Xylt1 (Xylosyltransferase 1) in Mus musculus

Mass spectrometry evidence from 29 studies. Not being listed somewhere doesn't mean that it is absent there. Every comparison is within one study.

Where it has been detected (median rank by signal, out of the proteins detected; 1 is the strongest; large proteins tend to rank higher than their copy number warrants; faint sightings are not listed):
* cerebrospinal fluid	no. 350 of 1500 (4 studies, 140 to 530)
* nucleus pulposus	no. 1100 of 4300 (1 study)
* primary neurons	no. 2000 of 9200 (1 study)
* intestinal epithelial cells	no. 2400 of 7300 (1 study)
* cortical neurons	no. 2700 of 7300 (2 studies, 1300 to 4200)
* blood myeloid cells	no. 2800 of 6000 (1 study)
* spinal cord stem cell cultures	no. 3200 of 7700 (1 study)
* femur	no. 3600 of 6200 (1 study)
* forearm bone	no. 3900 of 6400 (1 study)
* embryonic fibroblasts	no. 4200 of 6500 (1 study)
* pelvis	no. 4300 of 6100 (1 study)
* B16-F10 cells	no. 4700 of 7400 (1 study)
* BV-2 cells	no. 5500 of 8100 (1 study)

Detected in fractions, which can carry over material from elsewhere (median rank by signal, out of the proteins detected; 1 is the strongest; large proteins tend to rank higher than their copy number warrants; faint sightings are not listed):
* Melan-a cells, culture medium	no. 160 of 850 (1 study)
* gonadal white adipocytes, culture medium	no. 1000 of 6900 (1 study)

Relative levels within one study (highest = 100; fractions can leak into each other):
* sciatic nerve 100

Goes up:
* primary B cells from mouse lymph nodes; activated vs naive: 16× (n=3)
* CD19+ B cells sorted from lymph nodes of adult C57BL/6 mice; LPS and IL-4 (24 h) vs naive: 5.5× (n=3)
* membrane fraction of bone marrow cells from INR leukemic mice cultured ex vivo; methyl beta-cyclodextrin (24 h) vs vehicle: 1.5× (n=3)
* EpCAM+ colonic epithelial cells sorted from distal colon of C57BL/6 mice; C. rodentium-attached vs non-attached cells, wild-type infection at 6 dpi: 1.4× (n=3)
* mouse embryonic fibroblasts and early iPSC colonies during reprogramming with Yamanaka factors; CYLD-deficient vs wild-type, day 3 of reprogramming: 1.9× (n=3)
* Lin-negative leukemia stem cells sorted from spleens of leukemic mice; Slc6a6 (TauT) knockout vs wild type: 1.9× (n=5)

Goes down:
* primary B cells from mouse lymph nodes; MYCi361 vs untreated, both activated: 4.1× (n=3)
* FACS-sorted blood progenitor cells from mice; GATA-2 -77 enhancer mutant vs wild type: 3.7× (n=3)
* flow-sorted bone marrow neutrophils of adult mice; Candida albicans infection (5 days) vs PBS injection: 1.8× (n=3)
* decellularized extracellular matrix of colon from mice; DSS colitis day 10 vs healthy: 3.6× (n=5)
* decellularized extracellular matrix of colon from mice; DSS colitis day 38 vs healthy: 3.9× (n=5)
* decellularized extracellular matrix of colon from mice; DSS colitis day 80 vs healthy: 4.1× (n=5)
* medium conditioned for 24 h by gonadal white adipose tissue adipocytes from high-fat-diet-fed mice; medium from Atg7 knockout adipocytes vs medium from wild type adipocytes, both on high-fat diet: 1.8× (n=4)
* immortalized adult-derived mouse microglial (IMG) cells; LPS (24 h) vs untreated, in wild type cells: 1.7× (n=3)
* allograft tumors of mouse melanoma cells grown in C57BL/6 mice; Ndufs4 knockout vs non-targeting control: 1.5× (n=4)
* RAW264.7-Dox-Cas9 mouse macrophage cells with Cas9 induced by doxycycline; Psmb7 knockout vs ROSA control knockout, both stimulated with LPS: 2.3× (n=3)